**SRRM1 (Serine/arginine repetitive matrix protein 1), Homo sapiens [Q8IYB3] (entries 1 to 257 of 1287)**

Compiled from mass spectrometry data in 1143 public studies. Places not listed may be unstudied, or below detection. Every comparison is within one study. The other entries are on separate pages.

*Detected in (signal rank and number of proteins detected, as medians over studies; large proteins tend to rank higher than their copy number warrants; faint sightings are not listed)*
• iPSC-derived retinal pigment epithelium; rank 84 of 7600 (1 study)
• DKFZ-BT40 cells; rank 180 of 5600 (1 study)
• DKFZ-BT66 cells; rank 210 of 5700 (1 study)
• Expi293F cells; rank 280 of 3400 (1 study)
• T2 cells; rank 340 of 4700 (1 study)
• MOLT-4 cells; rank 410 of 5600 (2 studies, 250 to 560)
• brain organoids (Homo sapiens with Oropouche virus); rank 420 of 5200 (1 study)
• mammary xenograft tumor (Homo sapiens with Mus musculus); rank 540 of 8100 (1 study)
• TEX cells; rank 510 of 6800 (1 study)
• MCF7-TR cells; rank 300 of 1300 (1 study)
• tumor; rank 670 of 6200 (1 study)
• TIG-3 cells; rank 700 of 6700 (1 study)
• 1321N1 cells; rank 890 of 11000 (1 study)
• BeWo b30 cells; rank 570 of 4000 (1 study)
• OCI-AML2 cells; rank 660 of 5200 (2 studies, 320 to 990)
• KM12L4a cells; rank 690 of 5600 (1 study)
• iPSC-derived cardiac cells; rank 760 of 6800 (1 study)
• HMy2.C1R cells; rank 820 of 7700 (1 study)
• trophectoderm-like cells; rank 860 of 8600 (1 study)
• Merkel cell carcinoma xenograft tumor (Homo sapiens with Mus musculus); rank 1000 of 11000 (1 study)
• hematopoietic stem cells; rank 580 of 3500 (1 study)
• lymphoma cell lines; rank 940 of 9100 (1 study)
• colon cancer cells; rank 780 of 6100 (1 study)
• HFFF2 cells (Homo sapiens with Human betaherpesvirus 5); rank 830 of 6800 (1 study)
• JJN-3 cells; rank 930 of 8400 (1 study)
• chorionic villus; rank 260 of 680 (1 study)
• A431 cells; rank 910 of 8000 (2 studies, 760 to 1100)
• 293T cells (Homo sapiens with Severe acute respiratory syndrome coronavirus 2); rank 900 of 7600 (1 study)
• spleen; rank 590 of 3200 (1 study)
• KYSE-270 cells; rank 950 of 8300 (1 study)
• urothelial tumor cells; rank 640 of 3700 (1 study)
• intermediate monocytes; rank 690 of 4100 (1 study)
• KM12C cells; rank 890 of 6800 (1 study)
• HLE-B3 cells; rank 740 of 4600 (1 study)
• patient-derived glioblastoma cells; rank 700 of 4100 (1 study)
• HCCLM3 cells; rank 850 of 5800 (1 study)
• NT2 cells; rank 880 of 6100 (2 studies, 560 to 1200)
• LS180 cells; rank 1200 of 11000 (1 study)
• iPSC-derived neural cells; rank 1000 of 8300 (1 study)
• HEL cells; rank 850 of 5500 (1 study)
• OSU-CLL cells; rank 340 of 840 (1 study)
• SU.86.86 cells; rank 1000 of 7900 (1 study)
• T-ALL cells; rank 810 of 4800 (2 studies, 700 to 920)
• ACH-3P cells; rank 600 of 2600 (1 study)
• Flp-In 293 cells; rank 1000 of 7700 (1 study)
• GSC456 glioblastoma stem cells; rank 1000 of 7000 (1 study)
• low-grade serous ovarian carcinoma cell lines; rank 910 of 5500 (1 study)
• 1411H cells; rank 570 of 2100 (1 study)
• KM12SM cells; rank 1000 of 6700 (1 study)
• HAP1 cells; rank 1000 of 7100 (11 studies, middle half 880 to 1600)
• MFM223 and MDA-MB-231 cells; rank 1000 of 6900 (1 study)
• LPS141 cells; rank 1000 of 6600 (1 study)
• THP-1 macrophages (Homo sapiens with Vaccinia virus); rank 1100 of 7200 (1 study)
• peripheral blood leukemia cells; rank 960 of 5600 (3 studies, 800 to 1100)
• EOL-1 cells; rank 980 of 5900 (1 study)
• NCI-H929 cells; rank 1200 of 8500 (1 study)
• SK-MEL-147 cells; rank 1100 of 8000 (1 study)
• cancer cell lines; rank 1100 of 6900 (2 studies, 940 to 1200)
• tonsil; rank 910 of 5000 (1 study)
• neural progenitor cells; rank 980 of 5700 (5 studies, 420 to 1700)
• THP-1 cells (Homo sapiens with Semliki Forest virus); rank 920 of 4900 (1 study)
• colorectal cancer organoids; rank 1000 of 6200 (3 studies, 1000 to 2400)
• OCI-AML5 cells; rank 1000 of 5900 (1 study)
• KM12 cells; rank 980 of 5500 (2 studies, 930 to 1000)
• LM3 cells; rank 960 of 5300 (1 study)
• SK-MEL-239 cells; rank 920 of 4700 (1 study)
• imBMEP-A cells; rank 810 of 3500 (1 study)
• neural stem cells; rank 1200 of 8400 (2 studies, 880 to 1600)
• fibroblasts (Homo sapiens with human cytomegalovirus); rank 1100 of 6600 (1 study)
• 293T cells; rank 1000 of 5400 (2 studies, 920 to 1100)
• NALM-6 cells; rank 1200 of 8100 (1 study)
• SIG-M5 cells; rank 1100 of 5800 (1 study)
• LS174T cells; rank 950 of 4700 (2 studies, 660 to 1200)
• AML cells; rank 1100 of 5800 (4 studies, 890 to 3600)
• EGI-1 cells; rank 1100 of 5800 (1 study)
• peripheral blood AML blasts; rank 1000 of 5500 (1 study)
• U937 cells; rank 1000 of 5400 (6 studies, 400 to 1200)
• OV231 cells; rank 1200 of 7200 (1 study)
• kidney organoids; rank 880 of 3800 (2 studies, 850 to 920)
• BLM cells; rank 1300 of 7700 (1 study)
• pericytes (Homo sapiens with Severe acute respiratory syndrome coronavirus 2); rank 1200 of 6500 (1 study)
• pluripotent stem cells; rank 1100 of 5600 (1 study)
• prostate cancer organoids; rank 1200 of 7100 (1 study)
• urothelial tumoroids; rank 900 of 3800 (1 study)
• Mono-Mac-6 cells; rank 1100 of 6000 (1 study)
• VCaP cells; rank 1200 of 6300 (2 studies, 800 to 1500)
• ERα-CALUX cells; rank 1000 of 4700 (1 study)
• Huh7 cells (Homo sapiens with Severe acute respiratory syndrome coronavirus 2); rank 1100 of 5900 (2 studies, 930 to 1300)
• COR-L24 cells; rank 1400 of 8500 (1 study)
• myotubes; rank 1000 of 4800 (1 study)
• iPS cells; rank 920 of 3800 (4 studies, 820 to 1200)
• AC16 cells (Homo sapiens with Severe acute respiratory syndrome coronavirus 2); rank 980 of 4400 (1 study)
• SCC61 cells; rank 850 of 3300 (1 study)
• PL-21 cells; rank 1100 of 5700 (1 study)
• HEL92.1.7 cells; rank 1100 of 5800 (1 study)
• glioma stem cells; rank 1200 of 7000 (3 studies, 1000 to 2100)
• UT-7 cells; rank 1100 of 5900 (1 study)
• SW620 cells; rank 1100 of 5000 (6 studies, 620 to 1800)
• NCI-H1975 cells; rank 1100 of 5500 (2 studies)
• Ramos cells; rank 1000 of 4500 (5 studies, 490 to 2100)
• SH-SY5Y cells; rank 1300 of 7100 (15 studies, middle half 1100 to 1800)
• MRC-5 cells; rank 890 of 3500 (1 study)
• HCT-15 cells; rank 1200 of 5900 (2 studies, 940 to 1400)
• U-87 MG cells; rank 1300 of 7400 (3 studies, 330 to 1900)
• SK-MEL-28 cells; rank 1300 of 7000 (2 studies, 1200 to 1400)
• HCT116 cells; rank 1100 of 5100 (34 studies, middle half 760 to 1200)
• SD-1 cells; rank 1100 of 5700 (1 study)
• BxPC-3 cells; rank 880 of 3300 (3 studies, 880 to 1200)
• CD4+ T cells; rank 1100 of 5200 (4 studies, 980 to 1700)
• 451Lu cells; rank 970 of 4000 (1 study)
• KG-1 cells; rank 1200 of 6000 (1 study)
• cerebral organoids; rank 1200 of 6100 (7 studies, 880 to 1800)
• Jurkat cells; rank 1200 of 5600 (19 studies, middle half 900 to 1400)
• PSN1 cells; rank 1500 of 8900 (1 study)
• T-REx-293 cells; rank 1300 of 7100 (2 studies, 1100 to 1500)
• HMC3 cells; rank 1400 of 8100 (2 studies, 850 to 1900)
• BJ-5ta cells; rank 1200 of 6400 (1 study)
• RD cells (Homo sapiens with Enterovirus A71); rank 800 of 2600 (1 study)
• proximal tubular epithelial cells; rank 1200 of 6400 (1 study)
• OMM2.3 cells; rank 900 of 3300 (1 study)
• KG-1a cells; rank 1200 of 6000 (1 study)
• C-28/I2 cells; rank 970 of 3800 (1 study)
• HEK293 Flp-In cells; rank 1400 of 8400 (1 study)
• MDA-MB-435 cells; rank 710 of 2000 (1 study)
• iPSC-derived neuronal cells; rank 1400 of 7600 (1 study)
• A673 cells; rank 1200 of 5900 (2 studies, 520 to 1900)
• THP-1 cells; rank 1100 of 4600 (18 studies, middle half 700 to 1700)
• glioblastoma stem cells; rank 860 of 2900 (2 studies, 740 to 970)
• N/TERT-1 keratinocytes; rank 1300 of 6900 (1 study)
• cultured cancer cells; rank 1400 of 8300 (1 study)
• low-grade serous ovarian cancer cells; rank 920 of 3400 (1 study)
• embryonic stem cells; rank 1300 of 7100 (6 studies, 980 to 2300)
• NCI-H23 cells; rank 1200 of 6100 (2 studies, 1200 to 1300)
• SeAx cells; rank 940 of 3500 (1 study)
• RC-K8 cells; rank 1400 of 7800 (1 study)
• OCI cells; rank 860 of 2900 (1 study)
• SKM-1 cells; rank 1200 of 6000 (1 study)
• MDA-MB-468 cells; rank 1200 of 5600 (5 studies, 1100 to 1600)
• ovarian clear cell carcinoma cells; rank 1300 of 6100 (1 study)
• HEK293 cells; rank 1200 of 5900 (48 studies, middle half 880 to 1600)
• NT2-D1 cells; rank 1100 of 4800 (1 study)
• diffuse intrinsic pontine glioma cells; rank 830 of 2600 (1 study)
• HT-29 cells; rank 1400 of 7100 (6 studies, 860 to 1800)
• HSMM-C3 cells; rank 1000 of 4100 (1 study)
• SK-N-SH cells (Homo sapiens with Severe acute respiratory syndrome coronavirus 2); rank 1100 of 4600 (1 study)
• Huh7 xenograft tumor (Homo sapiens with Mus musculus); rank 1100 of 4400 (1 study)
• ML-2 cells; rank 1200 of 5800 (1 study)
• BT40 cells; rank 1100 of 4600 (1 study)
• OPM-2 cells; rank 1500 of 8100 (1 study)
• AML blasts; rank 1300 of 5800 (2 studies, 1200 to 1300)
• PLB-985 cells; rank 1300 of 5900 (1 study)
• MV4-11 cells; rank 1300 of 6300 (6 studies, 400 to 2300)
• HEK293T cells; rank 1200 of 5300 (46 studies, middle half 840 to 1600)
• gastric cancer cell lines; rank 1400 of 7500 (1 study)
• THP-1 macrophages; rank 1200 of 4800 (9 studies, middle half 1000 to 1900)
• U1 cells (Homo sapiens with Human immunodeficiency virus 1); rank 1300 of 6400 (1 study)
• RD cells; rank 1500 of 7700 (2 studies, 1300 to 1600)
• SK-HEP-1 cells; rank 1000 of 3600 (1 study)
• LGG275 astrocytoma cells; rank 1200 of 5300 (1 study)
• T cells; rank 1100 of 4000 (5 studies, 790 to 2200)
• naive T cells; rank 1200 of 5400 (1 study)
• SW1990 cells; rank 1400 of 7000 (1 study)
• HFFF-TERT fibroblasts (Homo sapiens with Human betaherpesvirus 5); rank 1400 of 7000 (2 studies, 800 to 2000)
• pericytes (Homo sapiens with Human immunodeficiency virus 1 with Severe acute respiratory syndrome coronavirus 2); rank 1400 of 6500 (1 study)
• SK-MEL-2 cells; rank 1400 of 6600 (1 study)
• Kasumi-1 cells; rank 1100 of 4500 (3 studies, 660 to 1600)
• lymphoblastoid cells; rank 1000 of 3600 (2 studies, 990 to 1100)
• K562 cells; rank 1300 of 5900 (23 studies, middle half 920 to 1500)
• HT-1080 cells; rank 1200 of 4600 (4 studies, 1000 to 3000)
• KBM-7 cells; rank 1500 of 7500 (1 study)
• A549-hACE2 cells; rank 1400 of 6700 (1 study)
• Panc-1 cells; rank 1300 of 5900 (7 studies, 1000 to 2300)
• HEK293T cells (Homo sapiens with Severe acute respiratory syndrome coronavirus 2); rank 1200 of 5200 (1 study)
• A549-hACE2 cells (Homo sapiens with Severe acute respiratory syndrome coronavirus 2); rank 1400 of 6700 (1 study)
• CD8+ T cells; rank 880 of 2600 (1 study)
• OCI-AML3 cells; rank 1100 of 4300 (3 studies, 460 to 1200)
• 1BR3-hTERT cells; rank 1500 of 7400 (1 study)
• JSQ-3 cells; rank 990 of 3300 (1 study)
• NB4 cells; rank 1200 of 4900 (2 studies, 1100 to 1300)
• SKOV3-IP1 cells; rank 1400 of 6300 (1 study)
• HFFF2 cells; rank 1400 of 6700 (1 study)
• choroid plexus organoids; rank 1400 of 6300 (1 study)
• H1792 cells; rank 940 of 2900 (1 study)
• neuroblastoma cells; rank 900 of 2700 (2 studies, 600 to 1200)
• HFFF-TERT fibroblasts; rank 1400 of 6900 (2 studies, 1300 to 1600)
• MKL-1 cells (Homo sapiens with Merkel cell polyomavirus); rank 1100 of 3900 (1 study)
• DAOY cells; rank 1400 of 5900 (2 studies, 420 to 2300)
• Hs 578T cells; rank 1300 of 5600 (2 studies, 1000 to 1600)
• JeKo-1 cells; rank 1300 of 5500 (1 study)
• A2780 cells; rank 1400 of 6100 (4 studies, 790 to 2200)
• 2102Ep cells; rank 1000 of 3200 (1 study)
• HSC-6 cells; rank 1000 of 3200 (1 study)
• A549-ACE2 cells; rank 1300 of 5700 (3 studies, 1300 to 1500)
• OVCAR-3 cells; rank 1500 of 7300 (3 studies, 1300 to 1800)
• breast cell lines; rank 860 of 2300 (1 study)
• hTERT RPE-1 cells; rank 1500 of 7100 (3 studies, 1300 to 1800)
• memory T cells; rank 1300 of 5500 (1 study)
• MM.1S cells; rank 1300 of 5600 (8 studies, middle half 1100 to 1400)
• SQ20B cells; rank 1000 of 3200 (1 study)
• MIA PaCa-2 cells; rank 1300 of 5200 (10 studies, middle half 1300 to 1500)
• A549-ACE2 cells (Homo sapiens with Severe acute respiratory syndrome coronavirus 2); rank 1400 of 5700 (3 studies, 1300 to 1500)
• LP-1 cells; rank 1600 of 8100 (1 study)
• CD34+ bone marrow cells; rank 1200 of 4100 (1 study)
• brainstem organoids; rank 990 of 3000 (1 study)
• THP-1 cells (Homo sapiens with Mycobacterium marinum); rank 1000 of 3100 (1 study)
• RS4;11 cells; rank 1400 of 5800 (1 study)
• A375R cells; rank 1400 of 5600 (1 study)
• GP2d cells; rank 1400 of 6200 (1 study)
• RKO cells; rank 1300 of 5200 (9 studies, middle half 990 to 1400)
• CD4+CCR6+ T cells; rank 1300 of 5000 (1 study)
• HFFF-TERT fibroblasts (Homo sapiens with Vaccinia virus); rank 1500 of 6900 (2 studies, 1300 to 1700)
• WaGa cells (Homo sapiens with Merkel cell polyomavirus); rank 1200 of 4200 (1 study)
• iPSC-derived astrocytes (Homo sapiens with JC polyomavirus); rank 1600 of 7600 (1 study)
• MM6 cells; rank 1400 of 5900 (1 study)
• U2OS cells; rank 1300 of 4800 (20 studies, middle half 1100 to 1500)
• D283 Med cells; rank 1800 of 9600 (1 study)
• skull bone marrow; rank 1200 of 4300 (1 study)
• peripheral blood leukocytes; rank 1200 of 4100 (1 study)
• MCF10A cells; rank 1400 of 5600 (9 studies, middle half 1100 to 1800)
• intrahepatic cholangiocarcinoma cell lines; rank 960 of 2700 (1 study)
• iPSC-derived microglia; rank 1500 of 6700 (2 studies, 1200 to 1800)
• RH36 cells; rank 1200 of 4300 (1 study)
• ovarian tumor; rank 1600 of 7300 (3 studies, 1600 to 2400)
• ME-1 cells; rank 1400 of 5800 (1 study)
• SET-2 cells; rank 1400 of 5900 (1 study)
• thymus; rank 1000 of 3100 (1 study)
• A1847 cells; rank 1300 of 4400 (1 study)
• SK-N-BE(2) cells (Homo sapiens with Human alphaherpesvirus 3); rank 1400 of 5600 (1 study)
• A549 cells (Homo sapiens with Human adenovirus C serotype 5); rank 1400 of 5600 (1 study)
• Huh-7 Lunet cells; rank 990 of 2700 (1 study)
• vertebra bone marrow; rank 1400 of 5400 (1 study)
• neurons; rank 1500 of 5800 (1 study)
• lung microvascular endothelial cells; rank 1300 of 4600 (1 study)
• LOUCY cells; rank 1200 of 3600 (1 study)
• stem cell-derived islets; rank 1300 of 4700 (1 study)
• iPSC-derived cardiomyocyte differentiation culture; rank 1300 of 4400 (1 study)
• SCC-25 cells; rank 1100 of 3300 (1 study)
• DLD-1 cells; rank 1200 of 3800 (9 studies, middle half 1000 to 1400)
• HK-2 cells (Homo sapiens with Severe acute respiratory syndrome coronavirus 2); rank 1300 of 4300 (1 study)
• A549-ACE2 cells (Homo sapiens with Severe acute respiratory syndrome-related coronavirus); rank 1500 of 5700 (1 study)
• OVCAR-8 cells; rank 1600 of 6300 (2 studies, 1200 to 1900)
• MNT-1 cells; rank 1500 of 5800 (2 studies, 1100 to 1900)
• HD-MB03 cells; rank 1300 of 4300 (2 studies, 1200 to 1400)
• SNU-C5 cells (Homo sapiens with Escherichia coli); rank 1900 of 9100 (1 study)
• hepatic stellate cells; rank 1600 of 6400 (1 study)
• cervical squamous cell carcinoma cells; rank 1600 of 6300 (1 study)
• hCMEC/D3 cells; rank 1500 of 5500 (2 studies, 1400 to 1600)
• SNU-C5 cells; rank 1800 of 8000 (1 study)
• oral squamous cell carcinoma tissue; rank 820 of 1700 (1 study)
• CD34+ hematopoietic stem/progenitor cells; rank 1700 of 7000 (1 study)
• induced pluripotent stem cells; rank 1700 of 7200 (19 studies, middle half 1300 to 2600)
• HaCaT cells; rank 1300 of 3900 (7 studies, 1000 to 2000)
• NLF cells; rank 1200 of 3600 (1 study)
• NCI-H2030 cells; rank 1500 of 5600 (2 studies, 1300 to 1700)
• aortic smooth muscle cells; rank 1500 of 5300 (1 study)
• AC16 cells; rank 1600 of 6500 (2 studies, 1500 to 1700)
• PeTa cells; rank 1200 of 3700 (1 study)